## Equus caballus F10 (Coagulation factor X) [F6TDH5]

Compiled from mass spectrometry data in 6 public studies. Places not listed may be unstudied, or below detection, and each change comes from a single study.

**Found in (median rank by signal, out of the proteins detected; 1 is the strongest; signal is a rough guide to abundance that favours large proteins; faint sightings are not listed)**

• synovial fluid [#170 of 670 (1 study)]
• blood plasma [#87 of 130 (1 study)]
• deep digital flexor tendon [#1900 of 3900 (1 study)]
• superficial digital flexor tendon [#2200 of 4600 (1 study)]
• left atrium [#1900 of 3100 (1 study)]
• right atrium [#2500 of 3900 (2 studies, 1800 to 3100)]
• common digital extensor tendon [#2500 of 3800 (1 study)]

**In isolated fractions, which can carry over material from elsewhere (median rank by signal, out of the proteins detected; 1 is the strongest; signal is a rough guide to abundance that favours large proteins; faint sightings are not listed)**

• blood plasma, depleted of abundant proteins [#77 of 930 (1 study)]

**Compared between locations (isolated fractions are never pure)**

• Equus caballus | deep digital flexor tendon vs common digital extensor tendon | 1.5× higher (n=19)